## PF3D7_1013900 (Translation initiation factor eIF2B subunit delta), Plasmodium falciparum

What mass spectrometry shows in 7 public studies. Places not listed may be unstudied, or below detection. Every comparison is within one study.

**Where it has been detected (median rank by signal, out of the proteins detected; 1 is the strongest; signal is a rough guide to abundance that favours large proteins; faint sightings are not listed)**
• cultured cells (Plasmodium falciparum with Homo sapiens) — no. 1700 of 2500 (1 study)
• asexual blood stage (Plasmodium falciparum with Homo sapiens) — no. 2800 of 5900 (1 study)
• cultured cells — no. 2300 of 3800 (2 studies, 2100 to 2400)
• gametocytes — no. 3200 of 4700 (1 study)

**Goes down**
• GID2 knockout vs wild type, in Plasmodium falciparum parasites in cultured human red blood cells, whole cell lysate: 1.8-fold (n=5)

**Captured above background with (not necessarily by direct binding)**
• PhIL1-BirA-GFP with biotin vs wild-type 3D7 with biotin, in streptavidin pull-downs from Plasmodium falciparum PfPhIL1-BirA-GFP blood-stage parasites vs streptavidin pull-downs from Plasmodium falciparum 3D7 blood-stage parasites: 4.3-fold (n=2)
• SPM3-BirA*-GFP pull-down vs parental control pull-down, in streptavidin pull-downs from Plasmodium falciparum 3D7-iGP stage III gametocytes grown in human erythrocytes: 2.4-fold (n=3)
• PfSAMS-GFP-BirA pull-down vs wild-type NF54 control pull-down, in streptavidin pull-downs from schizont-stage Plasmodium falciparum NF54 parasites cultured in human erythrocytes: quantified only in PfSAMS BioID (n=3)